**ARGLU1 Arginine and glutamate-rich protein 1, Homo sapiens (entries 1 to 224 of 673)**

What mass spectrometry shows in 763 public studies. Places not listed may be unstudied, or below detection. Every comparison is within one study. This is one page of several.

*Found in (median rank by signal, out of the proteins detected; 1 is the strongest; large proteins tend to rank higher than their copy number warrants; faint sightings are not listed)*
- CA1 region of hippocampus; #73 of 5300 (1 study)
- entorhinal cortex; #97 of 4800 (1 study)
- embryo; #220 of 1200 (1 study)
- stem cell-derived islets; #460 of 4700 (1 study)
- neurons; #520 of 5800 (1 study)
- stem cell-derived cerebral organoids; #540 of 5600 (1 study)
- neural progenitor cells; #680 of 7300 (3 studies, 670 to 1400)
- U1 cells (Homo sapiens with Human immunodeficiency virus 1); #650 of 6400 (1 study)
- neural stem cells; #750 of 8400 (2 studies, 730 to 760)
- double-positive cells; #620 of 5800 (1 study)
- hESC-derived organoids; #700 of 7200 (1 study)
- MD55A3 cells; #730 of 7700 (1 study)
- iPSC-derived cardioids; #570 of 4600 (1 study)
- maternal-fetal contact region; #300 of 1200 (1 study)
- OV231 cells; #740 of 7200 (1 study)
- T-REx-293 cells; #820 of 8900 (1 study)
- SEM cells; #800 of 8100 (1 study)
- OECM-1 cells; #830 of 6700 (1 study)
- embryoid bodies; #880 of 7200 (1 study)
- PEO1 cells; #840 of 6300 (1 study)
- KCNR cells; #990 of 8700 (1 study)
- SK-MEL-147 cells; #1000 of 8000 (1 study)
- KM12L4a cells; #850 of 5600 (1 study)
- T-ALL cells; #990 of 7500 (1 study)
- KM12SM cells; #940 of 6700 (1 study)
- colon organoids; #1000 of 7500 (1 study)
- intermediate monocytes; #760 of 4100 (1 study)
- astrocytes (Homo sapiens with Human immunodeficiency virus 1 with Severe acute respiratory syndrome coronavirus 2); #890 of 5600 (1 study)
- iPSC-derived cardiac cells; #990 of 6800 (1 study)
- Mast97 cells; #1100 of 8700 (1 study)
- SW620 cells; #990 of 6800 (3 studies, 790 to 1000)
- OCI cells; #650 of 2900 (1 study)
- telencephalic organoids; #940 of 5900 (1 study)
- NCI-H23 cells; #910 of 5400 (2 studies, 410 to 1400)
- CHME3 cells; #780 of 3800 (1 study)
- SW1463 cells; #1200 of 8600 (1 study)
- vertebra; #970 of 5700 (1 study)
- MAST109 cells; #1200 of 8700 (1 study)
- pericytes (Homo sapiens with Severe acute respiratory syndrome coronavirus 2); #1000 of 6500 (1 study)
- astrocytes (Homo sapiens with Severe acute respiratory syndrome coronavirus 2); #980 of 5600 (1 study)
- trophectoderm-like cells; #1200 of 8600 (1 study)
- KM12C cells; #1100 of 6800 (1 study)
- pericytes (Homo sapiens with Human immunodeficiency virus 1 with Severe acute respiratory syndrome coronavirus 2); #1100 of 6500 (1 study)
- testis; #1000 of 5700 (1 study)
- KG-1a cells; #1000 of 6000 (1 study)
- skin tumor; #1100 of 6500 (1 study)
- DAOY cells; #1200 of 7000 (1 study)
- Flp-In 293 cells; #1200 of 7700 (1 study)
- Purkinje cells; #810 of 3400 (1 study)
- proximal tubular epithelial cells; #1100 of 6400 (1 study)
- AMO-1 cells; #720 of 2600 (1 study)
- CD4+ T cells; #1200 of 7700 (3 studies, 900 to 2600)
- PL-21 cells; #1100 of 5700 (1 study)
- hematopoietic stem cells; #830 of 3500 (1 study)
- frontal cortex; #1000 of 5300 (2 studies, 310 to 1800)
- SET-2 cells; #1100 of 5900 (1 study)
- iPSC-derived astrocytes (Homo sapiens with JC polyomavirus); #1300 of 7600 (1 study)
- limbal epithelial stem cells; #930 of 4100 (1 study)
- breast; #1100 of 5900 (1 study)
- choroid plexus organoids; #1200 of 6300 (1 study)
- lung; #1500 of 9800 (2 studies, 1200 to 1800)
- mobilized peripheral blood CD34+ cells; #1400 of 8300 (1 study)
- SeAx cells; #880 of 3500 (1 study)
- OV81.2 cells; #1300 of 7200 (1 study)
- A431 cells; #1300 of 7900 (3 studies, 460 to 2600)
- pancreatic stroma; #680 of 2000 (1 study)
- T cells; #1000 of 4600 (4 studies, 810 to 1400)
- IMR-90 cells; #1300 of 7500 (1 study)
- frontal lobe; #830 of 3000 (1 study)
- VL-17A cells; #1200 of 6100 (1 study)
- JeKo-1 cells; #1100 of 5500 (1 study)
- Mono-Mac-6 cells; #1200 of 6000 (1 study)
- AML cells; #1200 of 6000 (3 studies, 1200 to 1300)
- LNCaP AI cells; #1300 of 6700 (1 study)
- CD8+ CAR-T cells; #1300 of 6400 (1 study)
- bone marrow plasma cells; #1100 of 4900 (2 studies)
- exocrine pancreas parenchyma; #780 of 2500 (1 study)
- MM6 cells; #1200 of 5900 (1 study)
- umbilical cord blood; #750 of 2200 (1 study)
- A673 cells; #1300 of 6300 (1 study)
- Ishikawa cells; #1300 of 6800 (1 study)
- pelvis; #1200 of 5400 (1 study)
- lymphoma cell lines; #1500 of 9100 (1 study)
- leukemic stem/progenitor cells; #1400 of 7800 (1 study)
- Merkel cell carcinoma xenograft tumor (Homo sapiens with Mus musculus); #1700 of 11000 (1 study)
- chorionic villus; #420 of 680 (1 study)
- HEL92.1.7 cells; #1200 of 5800 (1 study)
- HMC3 cells; #1500 of 8100 (2 studies, 1100 to 1800)
- VCaP cells; #1300 of 6300 (2 studies)
- neuroblastoma cells; #1000 of 3800 (1 study)
- pelvis bone marrow; #1200 of 5500 (1 study)
- SIG-M5 cells; #1300 of 5800 (1 study)
- breast cell lines; #810 of 2300 (1 study)
- 143B cells; #1100 of 4500 (1 study)
- transplanted colon organoids; #1200 of 4700 (1 study)
- Burkitt lymphoma tumor; #1200 of 4900 (1 study)
- SCC-25 cells; #970 of 3300 (1 study)
- SKM-1 cells; #1300 of 6000 (1 study)
- HSC-6 cells; #980 of 3200 (1 study)
- U937 cells; #1300 of 5800 (5 studies, 540 to 2400)
- SD-1 cells; #1300 of 5700 (1 study)
- pancreatic neuroendocrine neoplasm; #1400 of 7000 (1 study)
- KG-1 cells; #1300 of 6000 (1 study)
- SW480 cells; #1400 of 6900 (7 studies, 580 to 2600)
- HaCaT cells (Homo sapiens with Human alphaherpesvirus 1); #1300 of 5800 (1 study)
- tumor; #1400 of 6200 (1 study)
- lung tumor; #1400 of 6600 (3 studies, 1200 to 2200)
- chronic lymphocytic leukemia cells; #1100 of 3800 (3 studies, 1000 to 2000)
- RKO cells; #1500 of 7000 (5 studies, 1400 to 2800)
- iPSC-derived neurons; #1500 of 6800 (4 studies, 460 to 3100)
- kidney tubules; #1300 of 5000 (1 study)
- pluripotent stem cells; #1400 of 5600 (1 study)
- ovarian carcinoma; #1200 of 4400 (1 study)
- KM12 cells; #1400 of 5500 (2 studies, 820 to 1900)
- UT-7 cells; #1400 of 5900 (1 study)
- PLB-985 cells; #1400 of 5900 (1 study)
- pericytes; #1500 of 6500 (1 study)
- Caco-2 cells; #1500 of 6800 (3 studies, 1500 to 2800)
- EOL-1 cells; #1400 of 5900 (1 study)
- RS4;11 cells; #1400 of 5800 (1 study)
- SUM159PT cells; #1500 of 6400 (2 studies, 1200 to 1800)
- liver sinusoidal endothelial cells; #1600 of 6800 (1 study)
- N/TERT-1 keratinocytes; #1600 of 6900 (1 study)
- HCT-15 cells; #1500 of 5900 (2 studies, 580 to 2400)
- adrenal gland; #1600 of 6900 (2 studies, 1200 to 2000)
- B cells; #1300 of 4900 (2 studies, 1300 to 1400)
- Jurkat cells; #1500 of 6500 (13 studies, middle half 1000 to 2000)
- SH-SY5Y cells; #1700 of 7500 (11 studies, middle half 1500 to 2300)
- ML-2 cells; #1500 of 5800 (1 study)
- skull; #1300 of 4200 (2 studies)
- OCI-AML5 cells; #1500 of 5900 (1 study)
- valve interstitial cells; #1700 of 7600 (1 study)
- prostate cancer cells; #1800 of 8400 (2 studies)
- BLM cells; #1700 of 7700 (1 study)
- HEK293 cells; #1600 of 7000 (34 studies, middle half 1300 to 2300)
- THP-1 macrophages; #1400 of 5200 (6 studies, 800 to 3400)
- iPSC-derived neuronal cells; #1700 of 7600 (1 study)
- lung adenocarcinoma cells; #1700 of 7100 (2 studies, 1100 to 2300)
- HEK293 Flp-In cells; #1800 of 8400 (1 study)
- OE19 cells; #1100 of 3200 (1 study)
- brain organoids (Homo sapiens with Oropouche virus); #1500 of 5200 (1 study)
- embryonic stem cells; #1700 of 7100 (6 studies, 1300 to 3200)
- coronary artery endothelial cells; #1400 of 4800 (2 studies, 960 to 1800)
- OCI-AML2 cells; #1600 of 6100 (1 study)
- HMy2.C1R cells; #1800 of 7700 (1 study)
- A549 cells (Homo sapiens with Influenza A virus); #1900 of 8600 (3 studies, 1200 to 2400)
- midbrain organoids; #1600 of 6300 (1 study)
- LS174T cells; #1600 of 6000 (1 study)
- glioma stem cells; #1900 of 8500 (2 studies, 1500 to 2300)
- induced pluripotent stem cells; #1800 of 7700 (12 studies, middle half 1500 to 3000)
- GSC456 glioblastoma stem cells; #1700 of 7000 (1 study)
- 293T cells (Homo sapiens with Severe acute respiratory syndrome coronavirus 2); #1800 of 7600 (1 study)
- MEG-01 cells; #1800 of 7300 (2 studies)
- NCI-H1975 cells; #1900 of 7900 (1 study)
- peripheral blood mononuclear cells; #1600 of 5900 (3 studies, 1500 to 1600)
- OVCAR-3 cells; #2000 of 8700 (2 studies, 520 to 3400)
- 293T cells; #1800 of 7600 (1 study)
- MCF7 and T47D cells; #1800 of 7400 (1 study)
- THP-1 cells; #1600 of 5900 (12 studies, middle half 790 to 2200)
- NALM-6 cells; #1900 of 8100 (1 study)
- Huh7 cells (Homo sapiens with Severe acute respiratory syndrome coronavirus 2); #1600 of 5900 (2 studies, 1300 to 2000)
- MOLT-4 cells; #1600 of 5600 (2 studies, 1200 to 1900)
- pancreatic tumor; #1900 of 8200 (2 studies, 830 to 3000)
- iPSC-derived neural cells; #1900 of 8300 (1 study)
- cultured cancer cells; #1900 of 8300 (1 study)
- BeWo b30 cells; #1400 of 4000 (1 study)
- liver spheroids; #1700 of 5900 (1 study)
- endometrial organoids; #700 of 1100 (1 study)
- MM.1S cells; #1700 of 5900 (7 studies, 1100 to 3100)
- fibroblasts; #1800 of 6800 (5 studies, 990 to 3200)
- Calu-3 cells; #1900 of 7400 (2 studies, 1800 to 2000)
- cancer cell lines; #1800 of 6900 (2 studies, 950 to 2700)
- MOLM-13 cells; #1900 of 7600 (2 studies, 1400 to 2400)
- HAP1 cells; #1900 of 7100 (10 studies, middle half 1300 to 2400)
- ovarian tumor; #1900 of 7300 (3 studies, 1400 to 2300)
- AML blasts; #1700 of 5800 (2 studies, 1000 to 2400)
- NCI-H2030 cells; #2000 of 7900 (1 study)
- metastatic pancreatic ductal adenocarcinoma tumor; #1900 of 7000 (1 study)
- Huh7 cells; #1900 of 7600 (7 studies, 520 to 4600)
- H9 embryonic stem cells; #1500 of 4600 (1 study)
- PSN1 cells; #2100 of 8900 (1 study)
- H1299 cells; #1900 of 7300 (3 studies, 1800 to 4100)
- HK-2 cells (Homo sapiens with Severe acute respiratory syndrome coronavirus 2); #1500 of 4300 (1 study)
- BE(2)-C cells; #1400 of 3500 (1 study)
- pancreatic cancer cells; #1800 of 6300 (1 study)
- 1BR3-hTERT cells; #2000 of 7400 (1 study)
- iPSC-derived dopaminergic neurons; #2200 of 8800 (1 study)
- intestine; #1100 of 2200 (1 study)
- K562 cells; #2000 of 7000 (14 studies, middle half 1700 to 2600)
- T47D cells; #1800 of 5900 (3 studies, 1500 to 2200)
- astrocytes; #1500 of 4000 (3 studies, 1300 to 1700)
- SK-N-SH cells (Homo sapiens with Severe acute respiratory syndrome coronavirus 2); #1600 of 4600 (1 study)
- Ramos cells; #1900 of 6700 (2 studies, 960 to 2900)
- Hs 578T cells; #1800 of 5800 (1 study)
- glioblastoma cells; #2000 of 6800 (4 studies, 1300 to 3400)
- kidney; #1600 of 4500 (3 studies, 1400 to 2000)
- vertebra bone marrow; #1800 of 5400 (1 study)
- skull bone marrow; #1600 of 4300 (1 study)
- WM239A cells; #2000 of 7200 (1 study)
- MDA-MB-231 cells; #1800 of 5700 (19 studies, middle half 1300 to 2400)
- colon goblet cells; #2000 of 6800 (1 study)
- pancreatic islets; #1800 of 5800 (2 studies, 860 to 2800)
- SNU-C5 cells (Homo sapiens with Escherichia coli); #2300 of 9100 (1 study)
- Ewing sarcoma cells; #2100 of 7300 (1 study)
- OKF6/TERT1 cells; #1600 of 4100 (1 study)
- A549 cells (Homo sapiens with Simian adenovirus Y25 with Severe acute respiratory syndrome coronavirus 2); #1900 of 6400 (1 study)
- HLE-B3 cells; #1700 of 4600 (1 study)
- DU145 cells; #1900 of 6200 (2 studies, 1700 to 2200)
- Calu-3 cells (Homo sapiens with Severe acute respiratory syndrome coronavirus 2); #2100 of 7400 (3 studies, 2000 to 2200)
- gastric cancer cell lines; #2100 of 7500 (1 study)
- ME-1 cells; #1900 of 5800 (1 study)
- A375 cells; #1900 of 6200 (9 studies, middle half 1500 to 3500)
- cholangiocytes; #2100 of 7500 (1 study)
- 22Rv1 cells; #2000 of 6300 (4 studies, 800 to 3100)
- patient-derived glioblastoma cells; #1600 of 4100 (1 study)
- BT-20 cells; #2200 of 8100 (1 study)
- SNU-C5 cells; #2200 of 8000 (1 study)
- HEL cells; #1900 of 5500 (1 study)
- OCI-AML3 cells; #1900 of 6000 (1 study)
- CD34+ hematopoietic stem/progenitor cells; #2100 of 7000 (1 study)
- prefrontal cortex; #2300 of 8500 (1 study)
- brainstem organoids; #1400 of 3000 (1 study)
- cerebral organoids; #1900 of 5700 (6 studies, 940 to 3200)
- dermal fibroblasts; #1900 of 5800 (5 studies, 1300 to 2800)